Vitis vinifera RNA helicase (VIT_04s0008g01000)

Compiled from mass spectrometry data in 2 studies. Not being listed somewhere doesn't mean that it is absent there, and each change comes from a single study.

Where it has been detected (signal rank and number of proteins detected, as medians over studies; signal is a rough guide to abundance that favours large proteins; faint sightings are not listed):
• berry mesocarp [rank 200 of 1400 (1 study)]
• young leaf [rank 570 of 2400 (1 study)]
• young leaf (Vitis vinifera with Grapevine red blotch virus) [rank 620 of 2400 (1 study)]
• leaf petiole (Vitis vinifera with Grapevine red blotch virus) [rank 970 of 4000 (1 study)]
• leaf (Vitis vinifera with Grapevine red blotch virus) [rank 850 of 3000 (1 study)]
• leaf petiole [rank 1100 of 3900 (1 study)]
• leaf [rank 960 of 2900 (1 study)]